# Golgin subfamily A member 2 (GOLGA2), Homo sapiens [Q08379] (entries 1 to 262 of 786)

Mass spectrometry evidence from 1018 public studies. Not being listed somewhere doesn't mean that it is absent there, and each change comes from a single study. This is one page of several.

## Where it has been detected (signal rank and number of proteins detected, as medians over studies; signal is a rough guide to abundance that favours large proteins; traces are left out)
* embryoid bodies | no. 410 of 7200 (1 study)
* MCF7 and T47D cells | no. 460 of 7400 (1 study)
* THP-1 macrophages (Homo sapiens with Vaccinia virus) | no. 540 of 7200 (1 study)
* N/TERT-1 keratinocytes | no. 540 of 6900 (1 study)
* iPSC-derived neural cells | no. 600 of 8300 (1 study)
* head and neck squamous cell carcinoma tumor | no. 640 of 9200 (1 study)
* induced hepatocytes | no. 560 of 5900 (1 study)
* RERF-LC-KJ cells | no. 430 of 3300 (1 study)
* OPM-2 cells | no. 770 of 8100 (1 study)
* LP-1 cells | no. 780 of 8100 (1 study)
* fibroblasts (Homo sapiens with Murine respirovirus) | no. 740 of 7300 (1 study)
* RC-K8 cells | no. 770 of 7800 (1 study)
* TIG-3 cells | no. 720 of 6700 (1 study)
* osteoblasts | no. 770 of 7100 (1 study)
* Huh7 cells (Homo sapiens with MERS coronavirus) | no. 760 of 6900 (1 study)
* bone marrow stromal stem cells | no. 580 of 3700 (1 study)
* valve interstitial cells | no. 840 of 7600 (1 study)
* BT-549 cells | no. 820 of 7000 (3 studies, 760 to 1500)
* iPSC-derived neuronal cells | no. 860 of 7600 (1 study)
* ovarian clear cell carcinoma cells | no. 780 of 6100 (1 study)
* prostate tumor orthograft (Homo sapiens with Mus musculus) | no. 550 of 3000 (1 study)
* BeWo b30 cells | no. 650 of 4000 (1 study)
* urothelial tumoroids | no. 640 of 3800 (1 study)
* Hs 578T cells | no. 800 of 5600 (2 studies, 600 to 1000)
* NCI-H929 cells | no. 990 of 8500 (1 study)
* SU.86.86 cells | no. 950 of 7900 (1 study)
* SK-MEL-28 cells | no. 1100 of 11000 (1 study)
* proximal tubular epithelial cells | no. 860 of 6400 (1 study)
* BT-474 cells | no. 830 of 5800 (4 studies, 200 to 2200)
* Huh7 cells (Homo sapiens with SARS coronavirus) | no. 880 of 6500 (1 study)
* MRC-5 cells (Homo sapiens with Simian adenovirus Y25 with Severe acute respiratory syndrome coronavirus 2) | no. 850 of 5900 (1 study)
* HMC3 cells | no. 1000 of 8100 (2 studies, 590 to 1400)
* K029A cells | no. 910 of 6600 (1 study)
* RH36 cells | no. 740 of 4300 (1 study)
* cultured breast cell line | no. 950 of 6900 (1 study)
* HFFF-TERT fibroblasts (Homo sapiens with Human betaherpesvirus 5) | no. 960 of 7000 (2 studies, 650 to 1300)
* fibroblasts (Homo sapiens with Human betaherpesvirus 5) | no. 950 of 6900 (1 study)
* lentoid bodies | no. 1100 of 8700 (1 study)
* fibroblasts (Homo sapiens with human cytomegalovirus) | no. 940 of 6600 (1 study)
* urothelial tumor cells | no. 720 of 3700 (1 study)
* urothelial cells | no. 1000 of 7500 (1 study)
* NCI-H1568 cells | no. 1000 of 7200 (1 study)
* LM2 cells | no. 1000 of 7400 (1 study)
* kidney tubular epithelial cells | no. 1100 of 9200 (1 study)
* pericytes (Homo sapiens with Severe acute respiratory syndrome coronavirus 2) | no. 960 of 6500 (1 study)
* urothelial cells (Homo sapiens with BK polyomavirus) | no. 1000 of 7500 (1 study)
* KBM-7 cells | no. 1000 of 7500 (1 study)
* luminal progenitor cells | no. 920 of 5800 (1 study)
* bone marrow mesenchymal stem cells | no. 910 of 5500 (2 studies, 850 to 960)
* KYSE-270 cells | no. 1100 of 8300 (1 study)
* A549 cells (Homo sapiens with Simian adenovirus Y25 with Severe acute respiratory syndrome coronavirus 2) | no. 980 of 6400 (1 study)
* pericytes (Homo sapiens with Human immunodeficiency virus 1 with Severe acute respiratory syndrome coronavirus 2) | no. 1000 of 6500 (1 study)
* OCI-Ly1 cells | no. 1100 of 7900 (1 study)
* iPSC-derived cardioids | no. 880 of 4600 (1 study)
* intestine | no. 670 of 2600 (1 study)
* HFFF-TERT fibroblasts | no. 1100 of 6900 (2 studies, 890 to 1300)
* D283 Med cells | no. 1300 of 9600 (1 study)
* 1321N1 cells | no. 1400 of 11000 (1 study)
* HFFF-TERT fibroblasts (Homo sapiens with Vaccinia virus) | no. 1100 of 6900 (2 studies, 920 to 1300)
* 22Rv1 cells | no. 1000 of 5600 (6 studies, 510 to 2700)
* LS180 cells | no. 1400 of 11000 (1 study)
* pancreatic neuroendocrine neoplasm | no. 1200 of 7000 (1 study)
* Huh7 cells | no. 1200 of 7200 (11 studies, middle half 940 to 2000)
* mesenchymal stem cells | no. 1100 of 6300 (3 studies, 830 to 1500)
* HFFF2 cells (Homo sapiens with Human betaherpesvirus 5) | no. 1200 of 6800 (1 study)
* SK-BR-3 cells | no. 1100 of 5600 (3 studies, 540 to 2100)
* JJN-3 cells | no. 1300 of 8400 (1 study)
* MEL202 R625G-DEG cells | no. 1300 of 7900 (1 study)
* soleus muscle | no. 1100 of 5800 (1 study)
* NCI-H660 cells | no. 1400 of 9500 (1 study)
* MD55A3 cells | no. 1300 of 7700 (1 study)
* blood platelets | no. 900 of 3700 (2 studies, 650 to 1200)
* SCC13 cells | no. 1000 of 4400 (1 study)
* KM12L4a cells | no. 1100 of 5600 (1 study)
* T-ALL cells | no. 1300 of 7500 (1 study)
* cancer cell lines | no. 1300 of 6900 (2 studies, 1200 to 1300)
* pericytes | no. 1200 of 6500 (1 study)
* LS1034 cells | no. 1400 of 7900 (1 study)
* mammary xenograft tumor (Homo sapiens with Mus musculus) | no. 1400 of 8100 (1 study)
* BT-20 cells | no. 1200 of 6000 (2 studies, 530 to 1900)
* TT cells | no. 1400 of 8100 (1 study)
* choroid plexus organoids | no. 1200 of 6300 (1 study)
* NALM-6 cells | no. 1400 of 8100 (1 study)
* renal proximal tubular epithelial cells | no. 1400 of 7500 (1 study)
* HCCLM3 cells | no. 1200 of 5800 (1 study)
* astrocytes (Homo sapiens with Human immunodeficiency virus 1 with Severe acute respiratory syndrome coronavirus 2) | no. 1200 of 5600 (1 study)
* astrocytes (Homo sapiens with Severe acute respiratory syndrome coronavirus 2) | no. 1200 of 5600 (1 study)
* COR-L24 cells | no. 1500 of 8500 (1 study)
* U-87 MG cells | no. 1400 of 7400 (3 studies, 1100 to 1400)
* foreskin fibroblasts | no. 1100 of 5100 (2 studies, 310 to 2000)
* MDA-MB-468 cells | no. 1300 of 6200 (4 studies, 910 to 1400)
* 1BR3-hTERT cells | no. 1400 of 7400 (1 study)
* Huh7 cells (Homo sapiens with Severe acute respiratory syndrome coronavirus 2) | no. 1200 of 5900 (2 studies, 1200 to 1300)
* renal proximal tubular epithelial cells (Homo sapiens with BK polyomavirus) | no. 1400 of 7500 (1 study)
* SNU-C5 cells (Homo sapiens with Escherichia coli) | no. 1600 of 9100 (1 study)
* LM3 cells | no. 1200 of 5300 (1 study)
* induced neurons | no. 1500 of 7600 (3 studies, 760 to 3100)
* HFFF-TERT fibroblasts (Homo sapiens with human cytomegalovirus) | no. 1300 of 5800 (1 study)
* metastatic tumor | no. 760 of 2100 (1 study)
* bone marrow plasma cells | no. 1200 of 4900 (2 studies, 1100 to 1300)
* UPMM3 cells | no. 950 of 3200 (1 study)
* hESC-derived organoids | no. 1400 of 7200 (1 study)
* SQ20B cells | no. 970 of 3200 (1 study)
* bladder cancer cell lines | no. 1200 of 4900 (1 study)
* naive pluripotent stem cells | no. 1100 of 4300 (1 study)
* temporal cortex | no. 1100 of 4300 (1 study)
* osteosarcoma cells | no. 1400 of 7100 (1 study)
* embryonic stem cells | no. 1400 of 7100 (6 studies, 1300 to 3800)
* mesangial cells | no. 1400 of 6800 (1 study)
* hepatic stellate cells | no. 1400 of 6400 (1 study)
* synovial membrane | no. 1500 of 7000 (1 study)
* T47D cells | no. 1100 of 4300 (8 studies, middle half 810 to 1900)
* articular chondrocytes | no. 1500 of 7200 (1 study)
* TEX cells | no. 1400 of 6800 (1 study)
* glioma stem cells | no. 1500 of 7000 (3 studies, 1200 to 2200)
* metastatic pancreatic ductal adenocarcinoma tumor | no. 1500 of 7000 (1 study)
* giant cell tumor of bone cells | no. 1500 of 7000 (1 study)
* SNU-C5 cells | no. 1600 of 8000 (1 study)
* Ewing sarcoma cells | no. 1500 of 7300 (1 study)
* KM12 cells | no. 1300 of 5500 (2 studies, 1300 to 1400)
* MCF10A cells | no. 1500 of 7200 (5 studies, 1400 to 2300)
* liver spheroids | no. 1400 of 5900 (1 study)
* EBC-1 cells | no. 1300 of 5000 (2 studies, 220 to 2300)
* UPMM2 cells | no. 980 of 3000 (1 study)
* H4 cells | no. 1300 of 5100 (1 study)
* HFFF2 cells | no. 1500 of 6700 (1 study)
* bronchial epithelial cells (Homo sapiens with Severe acute respiratory syndrome coronavirus 2) | no. 1300 of 5400 (1 study)
* PNT1A cells | no. 1300 of 5300 (1 study)
* RT-112 cells | no. 930 of 2600 (2 studies, 800 to 1100)
* prostate cancer organoids | no. 1500 of 7100 (1 study)
* 451Lu cells | no. 1200 of 4000 (1 study)
* MDA-MB-231-LM2 cells | no. 1400 of 5600 (1 study)
* urinary bladder | no. 1300 of 4600 (1 study)
* endothelial cells | no. 1200 of 4300 (1 study)
* AC16 cells (Homo sapiens with Severe acute respiratory syndrome coronavirus 2) | no. 1200 of 4400 (1 study)
* CHME3 cells | no. 1200 of 3800 (1 study)
* PEO1 cells | no. 1500 of 6300 (1 study)
* acute myeloid leukemia cells | no. 1200 of 4300 (1 study)
* GSC456 glioblastoma stem cells | no. 1600 of 7000 (1 study)
* skeletal muscle fibers | no. 1000 of 2800 (2 studies, 610 to 1400)
* K562 cells | no. 1500 of 5900 (23 studies, middle half 1200 to 1900)
* pancreatic islets | no. 1300 of 4700 (3 studies, 1200 to 1900)
* gastric cancer cell lines | no. 1600 of 7500 (1 study)
* 293T cells (Homo sapiens with Severe acute respiratory syndrome coronavirus 2) | no. 1700 of 7600 (1 study)
* bronchial epithelial cells (Homo sapiens with Severe acute respiratory syndrome-related coronavirus) | no. 1400 of 5400 (1 study)
* iPSC-derived endothelial cells | no. 1600 of 6700 (1 study)
* NB1 cells | no. 1800 of 8300 (2 studies, 1200 to 2300)
* fibroblasts | no. 1500 of 5700 (6 studies, 720 to 2000)
* tumor | no. 1500 of 6200 (1 study)
* KMS-34 cells | no. 1300 of 4700 (1 study)
* medulloblastoma | no. 1700 of 7700 (2 studies, 1400 to 2000)
* skeletal muscle myotubes | no. 1100 of 3300 (1 study)
* enteroids | no. 1500 of 6300 (1 study)
* A-498 cells | no. 1400 of 5300 (2 studies, 960 to 1900)
* T24 cells | no. 1500 of 5700 (3 studies, 820 to 2000)
* iPSC-derived cardiac cells | no. 1600 of 6800 (1 study)
* RD cells | no. 1700 of 7700 (2 studies, 1300 to 2200)
* OVCAR-3 cells | no. 1800 of 8700 (2 studies, 1400 to 2200)
* cancer-associated fibroblasts | no. 1600 of 6700 (2 studies, 580 to 2700)
* HPAC cells | no. 1600 of 6100 (1 study)
* exocrine pancreas parenchyma | no. 980 of 2500 (1 study)
* kidney tubulointerstitium | no. 1600 of 6800 (1 study)
* HK-2 cells | no. 1400 of 4600 (2 studies, 690 to 2000)
* HaCaT cells | no. 1500 of 5800 (5 studies, 1400 to 1800)
* WaGa cells (Homo sapiens with Merkel cell polyomavirus) | no. 1300 of 4200 (1 study)
* LN-229 cells | no. 660 of 1100 (1 study)
* U251 cells | no. 1500 of 5400 (3 studies, 1000 to 2300)
* iPSC-derived podocytes | no. 1200 of 3400 (1 study)
* adipose-derived stem cells | no. 1100 of 3100 (1 study)
* HT-1080 cells | no. 1900 of 8500 (2 studies, 1600 to 2100)
* differentiated neural progenitor cells | no. 1600 of 5900 (1 study)
* hCMEC/D3 cells | no. 1500 of 5500 (2 studies, 380 to 2600)
* cartilage chondrocytes | no. 1100 of 3100 (1 study)
* germinal vesicle oocytes | no. 1600 of 6000 (1 study)
* cortical organoids | no. 1400 of 4900 (3 studies, 860 to 1800)
* hTERT-BJ-5ta fibroblasts | no. 990 of 2300 (1 study)
* esophagus | no. 1600 of 5800 (3 studies, 1400 to 3600)
* organotypic epidermis | no. 1700 of 6700 (1 study)
* cardiac endothelial cells | no. 1900 of 8400 (1 study)
* BJ-5ta cells | no. 1700 of 6400 (1 study)
* KM12C cells | no. 1700 of 6800 (1 study)
* liver endothelial cells | no. 1900 of 8400 (1 study)
* Mono-Mac-6 cells | no. 1600 of 6000 (1 study)
* blood outgrowth endothelial cells | no. 1900 of 8300 (1 study)
* coronary artery endothelial cells | no. 1400 of 4700 (3 studies, 1300 to 2700)
* OV231 cells | no. 1800 of 7200 (1 study)
* lung endothelial cells | no. 1900 of 8500 (1 study)
* Calu-3 cells (Homo sapiens with Severe acute respiratory syndrome coronavirus 2) | no. 1800 of 7400 (3 studies, 1700 to 2800)
* 293T cells | no. 1500 of 5400 (2 studies, 1400 to 1600)
* MOLT-4 cells | no. 1600 of 5600 (2 studies, 1100 to 2000)
* SUM159PT cells | no. 1600 of 5600 (5 studies, 1100 to 3300)
* trophectoderm-like cells | no. 2000 of 8600 (1 study)
* meibomian gland carcinoma cells | no. 1300 of 3800 (1 study)
* RKO cells | no. 1600 of 5900 (7 studies, 490 to 2200)
* colorectal cancer organoids | no. 1700 of 6300 (2 studies, 1500 to 1900)
* bile duct | no. 1400 of 4600 (1 study)
* VCaP cells | no. 1700 of 6300 (2 studies, 1200 to 2200)
* HK-2 cells (Homo sapiens with Severe acute respiratory syndrome coronavirus 2) | no. 1400 of 4300 (1 study)
* HSMM-C3 cells | no. 1400 of 4100 (1 study)
* JSQ-3 cells | no. 1200 of 3300 (1 study)
* low-grade serous ovarian carcinoma cell lines | no. 1600 of 5500 (1 study)
* H441 cells | no. 1900 of 7600 (3 studies, 690 to 2800)
* bronchial epithelial cells | no. 1500 of 4600 (2 studies, 1300 to 1700)
* medulloblastoma tumor | no. 2000 of 8300 (1 study)
* hepatic progenitor cells | no. 1300 of 3400 (1 study)
* kidney endothelial cells | no. 2100 of 8500 (1 study)
* ERα-CALUX cells | no. 1500 of 4700 (1 study)
* trophoblast stem cells | no. 1600 of 5200 (2 studies, 610 to 2600)
* WM239A cells | no. 1900 of 7200 (1 study)
* Panc 10.05 cells | no. 1700 of 5500 (1 study)
* Flp-In T-REx 293 cells | no. 2000 of 8300 (1 study)
* monocyte-derived macrophages | no. 1700 of 5700 (7 studies, 440 to 2900)
* pancreatic duct-like organoids | no. 1600 of 5200 (2 studies, 1200 to 2100)
* iPSC-derived cardiomyocytes | no. 1800 of 6100 (6 studies, 1300 to 2300)
* MM6 cells | no. 1700 of 5900 (1 study)
* Caco-2 cells (Homo sapiens with Severe acute respiratory syndrome coronavirus 2) | no. 1600 of 5100 (4 studies, 1400 to 2100)
* astrocytes | no. 1600 of 4800 (2 studies, 1200 to 1900)
* GP2d cells | no. 1800 of 6200 (1 study)
* brain endothelial cells | no. 2100 of 8500 (1 study)
* iPSC-derived astrocytes | no. 1900 of 6800 (4 studies, 960 to 3200)
* UPMD2 cells | no. 1300 of 3200 (1 study)
* SK-N-SH cells (Homo sapiens with Severe acute respiratory syndrome coronavirus 2) | no. 1600 of 4600 (1 study)
* THP-1 macrophages | no. 1700 of 5200 (8 studies, middle half 1300 to 2100)
* cultured cancer cells | no. 2100 of 8300 (1 study)
* Ewing sarcoma xenograft tumors (Homo sapiens with Mus musculus) | no. 1700 of 5600 (1 study)
* A549 cells (Homo sapiens with Human adenovirus C serotype 5) | no. 1700 of 5600 (1 study)
* HUVEC | no. 1900 of 6500 (5 studies, 1500 to 2400)
* midbrain organoids | no. 1500 of 4400 (2 studies, 1400 to 1700)
* MCF7-TR cells | no. 1300 of 3100 (1 study)
* testis | no. 1800 of 5700 (1 study)
* synovial fibroblasts | no. 1500 of 4100 (2 studies, 1000 to 2000)
* prostate cancer cells | no. 2100 of 8400 (2 studies, 1400 to 2900)
* iPSC-derived retinal pigment epithelium | no. 2000 of 7600 (1 study)
* ARPE-19 cells | no. 1900 of 6600 (2 studies, 840 to 3000)
* HaCaT cells (Homo sapiens with Human alphaherpesvirus 1) | no. 1800 of 5800 (1 study)
* VM-Cub-1 cells | no. 1200 of 2400 (1 study)
* neurons | no. 1800 of 5800 (1 study)
* dermal lymphatic endothelial cells | no. 1600 of 4600 (1 study)
* 2-cell embryo | no. 1800 of 6100 (1 study)
* glioblastoma stem cells | no. 1300 of 2900 (2 studies, 980 to 1600)
* pancreatic tumor | no. 2100 of 8200 (2 studies, 1900 to 2400)
* LNCaP cells | no. 1800 of 6000 (7 studies, 1000 to 4200)
* glioblastoma cells | no. 2000 of 6800 (4 studies, 1400 to 3300)
* cerebral organoids | no. 1800 of 5700 (8 studies, middle half 1600 to 2000)
* HBLAK cells | no. 1200 of 2400 (1 study)
* A549-hACE2 cells | no. 1900 of 6700 (1 study)
* AML cells | no. 1800 of 5800 (4 studies, 1400 to 3200)
* CD34+ hematopoietic stem/progenitor cells | no. 2000 of 7000 (1 study)
* liver sinusoidal endothelial cells | no. 2000 of 6800 (1 study)
* SK-HEP-1 cells | no. 1400 of 3600 (1 study)
* THP-1 cells (Homo sapiens with Semliki Forest virus) | no. 1700 of 4900 (1 study)
* granulosa cells | no. 1500 of 4000 (4 studies, 640 to 1900)
* hTERT RPE-1 cells | no. 2000 of 7100 (3 studies, 650 to 2500)
* aortic smooth muscle cells | no. 1700 of 5300 (1 study)
* Caco-2 cells | no. 1700 of 5200 (5 studies, 1500 to 3400)
* OMM2.3 cells | no. 1400 of 3300 (1 study)
* NT2 cells | no. 1900 of 6100 (2 studies, 1200 to 2600)
* myoblasts (Homo sapiens with Zika virus) | no. 1400 of 3300 (1 study)
* Calu-3 cells | no. 2100 of 7400 (2 studies, 1400 to 2700)
* placental villi (Homo sapiens with Zika virus) | no. 1400 of 3200 (1 study)
* A549-hACE2 cells (Homo sapiens with Severe acute respiratory syndrome coronavirus 2) | no. 2000 of 6700 (1 study)
* PSN1 cells | no. 2300 of 8900 (1 study)